# Candida albicans MRPL6 (Mitochondrial 54S ribosomal protein YmL16)

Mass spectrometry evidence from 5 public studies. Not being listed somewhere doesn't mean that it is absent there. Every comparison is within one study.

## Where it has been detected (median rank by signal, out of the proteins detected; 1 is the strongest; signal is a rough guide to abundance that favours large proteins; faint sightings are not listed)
  cultured cells — rank 1500 of 3600 (3 studies, 1300 to 1700)
  bone marrow-derived macrophages (Mus musculus with Candida albicans) — rank 4300 of 9300 (1 study)

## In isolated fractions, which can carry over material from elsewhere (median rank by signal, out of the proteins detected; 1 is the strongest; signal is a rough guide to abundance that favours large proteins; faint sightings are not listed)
  cultured cells, mitochondria — rank 360 of 2000 (1 study)

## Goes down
  Lee medium vs YNB minimal medium [Candida albicans SC5314 cells]: 2.6x (n=4)